APEX2 proximity labelling around SEC12 (PREB) in human 293T cells with intact TECPR2

SEC12, encoded by PREB, is an ER transmembrane protein that activates the small GTPase SAR1 and so starts assembly of the COPII coat at ER exit sites. Here SEC12 was fused to the engineered peroxidase APEX2 and expressed in 293T cells with intact TECPR2. Brief biotin-phenol and hydrogen peroxide treatment biotinylates proteins within a few nanometres of the bait, and these were captured on streptavidin. The comparison is against cells expressing APEX2 alone, so enrichment marks proteins that lie closer to SEC12 than to freely diffusing peroxidase.

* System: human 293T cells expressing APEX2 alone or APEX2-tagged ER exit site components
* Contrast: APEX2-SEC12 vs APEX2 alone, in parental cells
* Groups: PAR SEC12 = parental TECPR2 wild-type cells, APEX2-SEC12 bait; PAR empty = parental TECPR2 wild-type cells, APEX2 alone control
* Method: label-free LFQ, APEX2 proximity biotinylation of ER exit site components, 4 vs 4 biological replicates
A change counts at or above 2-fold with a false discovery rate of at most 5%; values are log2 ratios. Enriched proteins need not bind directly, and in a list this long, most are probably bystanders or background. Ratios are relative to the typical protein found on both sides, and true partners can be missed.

Of 745 proteins compared, 269 were enriched.

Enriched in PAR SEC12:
Protein transport protein Sec23B (SEC23B): +8.6, 4/4 agree; E3 SUMO-protein ligase RanBP2 (RANBP2): +7.6, 4/4 agree; Transitional endoplasmic reticulum ATPase (VCP): +6.9, 4/4 agree; Microtubule-associated protein 1B (MAP1B): +6.8, 4/4 agree; Extended synaptotagmin-1 (ESYT1): +6.7, 4/4 agree; Calnexin (CANX): +6.5, 4/4 agree; Peptidyl-prolyl cis-trans isomerase FKBP4 (FKBP4): +6.2, 4/4 agree; Ubiquitin carboxyl-terminal hydrolase 9X (USP9X): +5.3, 4/4 agree; Cytoplasmic dynein 1 heavy chain 1 (DYNC1H1): +5.3, 4/4 agree; SEC23-interacting protein (SEC23IP): +4.7, 4/4 agree; Eukaryotic translation initiation factor 3 subunit A (EIF3A): +4.7, 4/4 agree; Protein transport protein Sec24A (SEC24A): +4.6, 4/4 agree; Ceramide synthase 6 (CERS6): +4.6, 4/4 agree; Profilin-1 (PFN1): +4.4, 4/4 agree; Alpha-actinin-4 (ACTN4): +4.4, 4/4 agree; Fatty acid CoA ligase Acsl3 (ACSL3): +4.3, 4/4 agree; Insulin receptor substrate 4 (IRS4): +4.3, 4/4 agree; Ataxin-2-like protein (ATXN2L): +4.3, 4/4 agree; Spectrin beta chain, non-erythrocytic 1 (SPTBN1): +4.3, 4/4 agree.
Protein transport protein Sec24C (SEC24C): +4.2, 4/4 agree; B-cell receptor-associated protein 31 (BCAP31): +4.2, 4/4 agree; Clathrin heavy chain 1 (CLTC): +4.2, 4/4 agree; Protein PRRC2C (PRRC2C): +4.1, 4/4 agree; Eukaryotic translation initiation factor 4 gamma 1 (EIF4G1): +4.0, 4/4 agree; Ubiquitin-associated protein 2-like (UBAP2L): +4.0, 4/4 agree; Src substrate cortactin (CTTN): +4.0, 4/4 agree; Protein transport protein Sec31A (SEC31A): +4.0, 4/4 agree; Kinectin (KTN1): +3.9, 4/4 agree; Signal recognition particle receptor subunit beta (SRPRB): +3.8, 4/4 agree; Emerin (EMD): +3.8, 4/4 agree; Multifunctional protein CAD (CAD): +3.8, 4/4 agree; Annexin A11 (ANXA11): +3.8, 4/4 agree; Ran GTPase-activating protein 1 (RANGAP1): +3.8, 4/4 agree; Spectrin alpha chain, non-erythrocytic 1 (SPTAN1): +3.7, 4/4 agree; 26S proteasome regulatory subunit 6B (PSMC4): +3.7, 4/4 agree; Nuclear pore complex protein Nup155 (NUP155): +3.7, 4/4 agree; Arginine--tRNA ligase, cytoplasmic (RARS1): +3.6, 4/4 agree; Cytoskeleton-associated protein 5 (CKAP5): +3.6, 4/4 agree.
Eukaryotic translation initiation factor 3 subunit C (EIF3C/EIF3CL): +3.5, 4/4 agree; Telomere-associated protein RIF1 (RIF1): +3.5, 4/4 agree; Filamin-B (FLNB): +3.4, 4/4 agree; Protein YIPF5 (YIPF5): +3.4, 4/4 agree; Eukaryotic translation initiation factor 3 subunit B (EIF3B): +3.4, 4/4 agree; Caprin-1 (CAPRIN1): +3.3, 4/4 agree; Importin-5 (IPO5): +3.2, 4/4 agree; DnaJ homolog subfamily A member 2 (DNAJA2): +3.2, 4/4 agree; Polyadenylate-binding protein 4 (PABPC4): +3.2, 4/4 agree; 26S proteasome non-ATPase regulatory subunit 2 (PSMD2): +3.2, 4/4 agree; Bifunctional glutamate/proline--tRNA ligase (EPRS1): +3.2, 4/4 agree; Kinesin-1 heavy chain (KIF5B): +3.2, 4/4 agree; Annexin A7 (ANXA7): +3.1, 4/4 agree; Ras GTPase-activating-like protein IQGAP1 (IQGAP1): +3.1, 4/4 agree; Sarcoplasmic/endoplasmic reticulum calcium ATPase 2 (ATP2A2): +3.0, 4/4 agree; Nuclear pore complex protein Nup153 (NUP153): +2.9, 4/4 agree; Afadin (AFDN): +2.9, 4/4 agree; 26S proteasome regulatory subunit 7 (PSMC2): +2.8, 4/4 agree; Probable ATP-dependent RNA helicase DDX20 (DDX20): +2.8, 4/4 agree.
Elongation factor 1-delta (EEF1D): +2.7, 4/4 agree; Stalled ribosome sensor GCN1 (GCN1): +2.7, 4/4 agree; DnaJ homolog subfamily A member 1 (DNAJA1): +2.7, 4/4 agree; E3 ubiquitin-protein ligase HUWE1 (HUWE1): +2.7, 4/4 agree; Stress-induced-phosphoprotein 1 (STIP1): +2.7, 4/4 agree; Glutamine--tRNA ligase (QARS1): +2.7, 4/4 agree; Polyadenylate-binding protein 1 (PABPC1): +2.7, 4/4 agree; Heat shock 70 kDa protein 1B (HSPA1B/HSPA1A): +2.6, 4/4 agree; Heat shock protein HSP 90-alpha (HSP90AA1): +2.6, 4/4 agree; Exportin-1 (XPO1): +2.6, 4/4 agree; Coatomer subunit alpha (COPA): +2.5, 4/4 agree; Epiplakin (EPPK1): +2.5, 4/4 agree; Vesicle-associated membrane protein-associated protein A (VAPA): +2.5, 4/4 agree; Talin-1 (TLN1): +2.4, 4/4 agree; Importin subunit beta-1 (KPNB1): +2.4, 4/4 agree; Four and a half LIM domains protein 1 (FHL1): +2.4, 4/4 agree; Erythrocyte membrane protein band 4.1 like 3 (EPB41L3): +2.4, 4/4 agree; Succinate--CoA ligase [ADP-forming] subunit beta, mitochondrial (SUCLA2): +2.4, 4/4 agree; SURP and G-patch domain-containing protein 2 (SUGP2): +2.4, 4/4 agree.
Leucine--tRNA ligase, cytoplasmic (LARS1): +2.4, 4/4 agree; Nuclear pore complex protein Nup214 (NUP214): +2.3, 4/4 agree; Staphylococcal nuclease domain-containing protein 1 (SND1): +2.3, 4/4 agree; Importin subunit alpha-1 (KPNA2): +2.3, 4/4 agree; Heat shock protein HSP 90-beta (HSP90AB1): +2.3, 4/4 agree; Heat shock protein 105 kDa (HSPH1): +2.3, 4/4 agree; Midasin (MDN1): +2.3, 4/4 agree; 116 kDa U5 small nuclear ribonucleoprotein component (EFTUD2): +2.3, 4/4 agree; Inosine-5'-monophosphate dehydrogenase 2 (IMPDH2): +2.3, 4/4 agree; Hepatocyte growth factor-regulated tyrosine kinase substrate (HGS): +2.2, 4/4 agree; Delta(14)-sterol reductase LBR (LBR): +2.2, 4/4 agree; Isoleucine--tRNA ligase, cytoplasmic (IARS1): +2.2, 4/4 agree; Heat shock cognate 71 kDa protein (HSPA8): +2.2, 4/4 agree; ATP-dependent RNA helicase DDX1 (DDX1): +2.2, 4/4 agree; U5 small nuclear ribonucleoprotein 200 kDa helicase (SNRNP200): +2.2, 4/4 agree; Nuclear migration protein nudC (NUDC): +2.2, 4/4 agree; Actin, alpha skeletal muscle (ACTA1/ACTC1/ACTG2/…): +2.2, 4/4 agree; Methionine--tRNA ligase, cytoplasmic (MARS1): +2.1, 4/4 agree; 26S proteasome regulatory subunit 6A (PSMC3): +2.1, 4/4 agree.
Filamin-A (FLNA): +2.1, 4/4 agree; Host cell factor 1 (HCFC1): +2.1, 4/4 agree; RuvB-like 1 (RUVBL1): +2.0, 4/4 agree; Keratin, type I cytoskeletal 19 (KRT19): +1.9, 4/4 agree; Aminoacyl tRNA synthase complex-interacting multifunctional protein 1 (AIMP1): +1.9, 4/4 agree; Nuclear pore complex protein Nup98-Nup96 (NUP98): +1.9, 4/4 agree; NADH-cytochrome b5 reductase 3 (CYB5R3): +1.9, 4/4 agree; Membrane-associated progesterone receptor component 1 (PGRMC1): +1.9, 4/4 agree; Aminoacyl tRNA synthase complex-interacting multifunctional protein 2 (AIMP2): +1.9, 4/4 agree; Threonine--tRNA ligase 1, cytoplasmic (TARS1): +1.8, 4/4 agree; ATP-binding cassette sub-family D member 3 (ABCD3): +1.8, 4/4 agree; Bifunctional phosphoribosylaminoimidazole carboxylase/phosphoribosylaminoimidazole succinocarboxamide synthetase (PAICS): +1.8, 4/4 agree; Asparagine synthetase [glutamine-hydrolyzing] (ASNS): +1.8, 4/4 agree; 14-3-3 protein zeta/delta (YWHAZ): +1.8, 4/4 agree; Transcription intermediary factor 1-beta (TRIM28): +1.8, 4/4 agree; YTH domain-containing family protein 2 (YTHDF2): +1.7, 4/4 agree; Pre-mRNA-processing-splicing factor 8 (PRPF8): +1.7, 4/4 agree; Calcyclin-binding protein (CACYBP): +1.7, 4/4 agree; Valine--tRNA ligase (VARS1): +1.7, 4/4 agree.
CCR4-NOT transcription complex subunit 1 (CNOT1): +1.7, 4/4 agree; Keratin, type I cytoskeletal 18 (KRT18): +1.7, 4/4 agree; Cold shock domain-containing protein E1 (CSDE1): +1.6, 4/4 agree; 14-3-3 protein epsilon (YWHAE): +1.6, 4/4 agree; Lamina-associated polypeptide 2, isoform alpha (TMPO): +1.6, 4/4 agree; Serine/threonine-protein phosphatase 5 (PPP5C): +1.5, 4/4 agree; Vigilin (HDLBP): +1.5, 4/4 agree; Aspartate--tRNA ligase, cytoplasmic (DARS1): +1.5, 4/4 agree; Microtubule-associated protein 4 (MAP4): +1.5, 4/4 agree; Far upstream element-binding protein 3 (FUBP3): +1.5, 4/4 agree; ATP-citrate synthase (ACLY): +1.5, 4/4 agree; Protein arginine N-methyltransferase 1 (PRMT1): +1.5, 4/4 agree; Fatty acid synthase (FASN): +1.5, 4/4 agree; E3 ubiquitin-protein ligase CHIP (STUB1): +1.5, 4/4 agree; DNA-dependent protein kinase catalytic subunit (PRKDC): +1.4, 4/4 agree; Nuclear pore complex protein Nup88 (NUP88): +1.4, 4/4 agree; Dynein light chain 2, cytoplasmic (DYNLL2): +1.4, 4/4 agree; Fructose-bisphosphate aldolase A (ALDOA): +1.4, 4/4 agree; Transforming protein RhoA (RHOA): +1.4, 4/4 agree.
Peptidyl-prolyl cis-trans isomerase FKBP8 (FKBP8): +1.4, 4/4 agree; Very-long-chain enoyl-CoA reductase (TECR): +1.4, 4/4 agree; ATP synthase F(1) complex subunit beta, mitochondrial (ATP5F1B): +1.4, 4/4 agree; Programmed cell death 6-interacting protein (PDCD6IP): +1.3, 4/4 agree; Neuroblast differentiation-associated protein AHNAK (AHNAK): +1.3, 4/4 agree; Non-selective voltage-gated ion channel VDAC3 (VDAC3): +1.3, 4/4 agree; Glutaredoxin-3 (GLRX3): +1.3, 4/4 agree; LIM domain and actin-binding protein 1 (LIMA1): +1.3, 4/4 agree; Ubiquitin-ribosomal protein eS31 fusion protein (RPS27A): +1.3, 4/4 agree; Peflin (PEF1): +1.3, 4/4 agree; RNA-splicing ligase RtcB homolog (RTCB): +1.3, 4/4 agree; Keratin, type II cytoskeletal 8 (KRT8): +1.3, 4/4 agree; Alpha-taxilin (TXLNA): +1.2, 4/4 agree; Ras GTPase-activating protein-binding protein 1 (G3BP1): +1.2, 4/4 agree; Surfeit locus protein 4 (SURF4): +1.2, 4/4 agree; ATP-dependent 6-phosphofructokinase, platelet type (PFKP): +1.2, 4/4 agree; L-lactate dehydrogenase A chain (LDHA): +1.2, 4/4 agree; Eukaryotic peptide chain release factor GTP-binding subunit ERF3A (GSPT1): +1.2, 4/4 agree; Pachytene checkpoint protein 2 homolog (TRIP13): +1.2, 4/4 agree.
Eukaryotic translation initiation factor 3 subunit G (EIF3G): +1.2, 4/4 agree; Polyadenylate-binding protein-interacting protein 1 (PAIP1): +1.2, 4/4 agree; ADP-ribosylation factor 1 (ARF1/ARF3): +1.2, 4/4 agree; CTP synthase 1 (CTPS1): +1.2, 4/4 agree; Very-long-chain (3R)-3-hydroxyacyl-CoA dehydratase 3 (HACD3): +1.2, 4/4 agree; Tubulin alpha-1B chain (TUBA1B): +1.1, 4/4 agree; Cytoskeleton-associated protein 2 (CKAP2): +1.1, 4/4 agree; Serine/threonine-protein kinase PRP4 homolog (PRP4K): +1.1, 4/4 agree; Ras-related protein Rab-5C (RAB5C): +1.1, 4/4 agree; NF-kappa-B-repressing factor (NKRF): +1.1, 4/4 agree; Proliferation marker protein Ki-67 (MKI67): +1.1, 4/4 agree; Coronin-1C (CORO1C): +1.0, 4/4 agree; 5'-3' exoribonuclease 2 (XRN2): +1.0, 4/4 agree; Echinoderm microtubule-associated protein-like 4 (EML4): +1.0, 4/4 agree; ATP-dependent RNA helicase DDX3X (DDX3X): +1.0, 4/4 agree; Structural maintenance of chromosomes protein 1A (SMC1A): +1.0, 4/4 agree; Hsp90 co-chaperone Cdc37 (CDC37): +1.0, 4/4 agree; Nucleolar and coiled-body phosphoprotein 1 (NOLC1): +1.0, 4/4 agree; Actin, cytoplasmic 2 (ACTG1): +1.0, 4/4 agree.

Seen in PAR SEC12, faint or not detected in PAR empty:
Guanine nucleotide-exchange factor SEC12 (PREB): 4/4 replicates; Nuclear pore membrane glycoprotein 210 (NUP210): 4/4 replicates; Heat shock 70 kDa protein 6 (HSPA6): 4/4 replicates; A-kinase anchor protein 12 (AKAP12): 4/4 replicates; Centrosomal protein of 170 kDa (CEP170): 4/4 replicates; Thioredoxin-related transmembrane protein 1 (TMX1): 4/4 replicates; Reticulon-4 (RTN4): 4/4 replicates; Torsin-1A-interacting protein 1 (TOR1AIP1): 4/4 replicates; Oxysterol-binding protein-related protein 8 (OSBPL8): 4/4 replicates; Tight junction protein 1 (TJP1): 4/4 replicates; A-kinase anchor protein 1, mitochondrial (AKAP1): 4/4 replicates; Ankyrin repeat and LEM domain-containing protein 2 (ANKLE2): 4/4 replicates; Transmembrane protein 43 (TMEM43): 4/4 replicates; Sorcin (SRI): 4/4 replicates; Nesprin-2 (SYNE2): 4/4 replicates; C-Jun-amino-terminal kinase-interacting protein 4 (SPAG9): 4/4 replicates; FAS-associated factor 2 (FAF2): 4/4 replicates; Reticulon-1 (RTN1): 4/4 replicates; LIM and SH3 domain protein 1 (LASP1): 4/4 replicates; Eukaryotic translation initiation factor 4B (EIF4B): 4/4 replicates; Tubulin beta-8 chain (TUBB8): 4/4 replicates; Kinesin-like protein KIF11 (KIF11): 4/4 replicates; Gem-associated protein 5 (GEMIN5): 4/4 replicates; Dual E2 ubiquitin-conjugating enzyme/E3 ubiquitin-protein ligase BIRC6 (BIRC6): 4/4 replicates; Small ubiquitin-related modifier 1 (SUMO1): 4/4 replicates; Protein YIF1B (YIF1B): 4/4 replicates; Inositol 1,4,5-trisphosphate-gated calcium channel ITPR3 (ITPR3): 4/4 replicates; Microtubule actin crosslinking factor 1 (MACF1): 4/4 replicates; Inositol 1,4,5-trisphosphate-gated calcium channel ITPR2 (ITPR2): 4/4 replicates.
Tight junction protein 2 (TJP2): 4/4 replicates; Transducin beta-like protein 2 (TBL2): 4/4 replicates; Stearoyl-CoA desaturase (SCD): 4/4 replicates; Programmed cell death protein 5 (PDCD5): 4/4 replicates; GTPase-activating protein and VPS9 domain-containing protein 1 (GAPVD1): 4/4 replicates; Protein diaphanous homolog 1 (DIAPH1): 4/4 replicates; PHD finger protein 3 (PHF3): 4/4 replicates; Rab GTPase-binding effector protein 1 (RABEP1): 4/4 replicates; E3 ubiquitin-protein ligase UBR4 (UBR4): 4/4 replicates; E3 UFM1-protein ligase 1 (UFL1): 4/4 replicates; Serine/threonine-protein kinase WNK1 (WNK1): 4/4 replicates; Ataxin-2 (ATXN2): 4/4 replicates; ARF GTPase-activating protein GIT1 (GIT1): 4/4 replicates; Microtubule-associated protein RP/EB family member 1 (MAPRE1): 4/4 replicates; Serine palmitoyltransferase 1 (SPTLC1): 4/4 replicates; Gem-associated protein 4 (GEMIN4): 4/4 replicates; DNA-directed RNA polymerase II subunit RPB1 (POLR2A): 4/4 replicates; 26S proteasome regulatory subunit 4 (PSMC1): 4/4 replicates; Nuclear pore complex protein Nup93 (NUP93): 4/4 replicates; Signal transducing adapter molecule 1 (STAM): 4/4 replicates; UBX domain-containing protein 4 (UBXN4): 4/4 replicates; NF-X1-type zinc finger protein NFXL1 (NFXL1): 4/4 replicates; Protein SGT1 homolog (SUGT1): 4/4 replicates; DnaJ homolog subfamily C member 1 (DNAJC1): 4/4 replicates; Adenylyl cyclase-associated protein 1 (CAP1): 4/4 replicates; Synaptogyrin-2 (SYNGR2): 4/4 replicates; Synapse-associated protein 1 (SYAP1): 4/4 replicates; Serine palmitoyltransferase 2 (SPTLC2): 4/4 replicates; La-related protein 4 (LARP4): 4/4 replicates.
Myosin phosphatase Rho-interacting protein (MPRIP): 4/4 replicates; Acyl-CoA-binding domain-containing protein 5 (ACBD5): 4/4 replicates; Activating signal cointegrator 1 complex subunit 3 (ASCC3): 4/4 replicates; Constitutive coactivator of PPAR-gamma-like protein 1 (FAM120A): 4/4 replicates; Ezrin (EZR): 4/4 replicates; Melanoma inhibitory activity protein 2 (MIA2): 4/4 replicates; Protein PRRC2B (PRRC2B): 4/4 replicates; Double-stranded RNA-binding protein Staufen homolog 1 (STAU1): 4/4 replicates; Condensin complex subunit 1 (NCAPD2): 4/4 replicates; Leucine-rich repeat flightless-interacting protein 1 (LRRFIP1): 4/4 replicates; Nucleoporin NDC1 (NDC1): 4/4 replicates; A-kinase anchor protein 13 (AKAP13): 4/4 replicates; Elongation factor 1-beta (EEF1B2): 4/4 replicates; N-alpha-acetyltransferase 15, NatA auxiliary subunit (NAA15): 4/4 replicates; Rab GDP dissociation inhibitor beta (GDI2): 4/4 replicates; Ras-related protein Rab-7a (RAB7A): 4/4 replicates; Ankyrin repeat and KH domain-containing protein 1 (ANKHD1): 4/4 replicates; 14-3-3 protein gamma (YWHAG): 4/4 replicates; UDP-N-acetylglucosamine--peptide N-acetylglucosaminyltransferase 110 kDa subunit (OGT): 4/4 replicates; Ankyrin-3 (ANK3): 4/4 replicates; Catenin beta-1 (CTNNB1): 4/4 replicates; Nucleosome assembly protein 1-like 1 (NAP1L1): 4/4 replicates; Tubulin alpha-1A chain (TUBA1A/TUBA3E): 4/4 replicates; Small ubiquitin-related modifier 2 (SUMO2/SUMO4/SUMO3): 4/4 replicates; Exportin-5 (XPO5): 4/4 replicates; Rho-associated protein kinase 2 (ROCK2): 4/4 replicates; Nuclear pore complex protein Nup133 (NUP133): 4/4 replicates; Clathrin light chain A (CLTA): 4/4 replicates; Toll interacting protein (TOLLIP): 4/4 replicates.
Protein YIF1A (YIF1A): 4/4 replicates; Sorting nexin-9 (SNX9): 4/4 replicates; GRB10-interacting GYF protein 2 (GIGYF2): 4/4 replicates; Ribosomal biogenesis protein LAS1L (LAS1L): 4/4 replicates; Dihydropyrimidinase-related protein 2 (DPYSL2): 4/4 replicates; Death-inducer obliterator 1 (DIDO1): 4/4 replicates; Ras GTPase-activating protein-binding protein 2 (G3BP2): 4/4 replicates; Spartin (SPART): 4/4 replicates; Pumilio homolog 1 (PUM1): 4/4 replicates; Lipolysis-stimulated lipoprotein receptor (LSR): 4/4 replicates; Cytoskeleton-associated protein 4 (CKAP4): 4/4 replicates.

COPII coat subunits (SEC23B, SEC24A, SEC24C, SEC31A) and the COPII-associated SEC23IP and peflin rank high, as do ER membrane proteins such as calnexin, BCAP31, extended synaptotagmin-1 and reticulon-4, in keeping with a bait that sits in the ER membrane. Many of the other strong hits are abundant cytoplasmic proteins such as dynein heavy chain, clathrin heavy chain, MAP1B and RANBP2. Proximity labelling tends to capture these broadly around ER exit sites, so they are not necessarily direct partners of SEC12.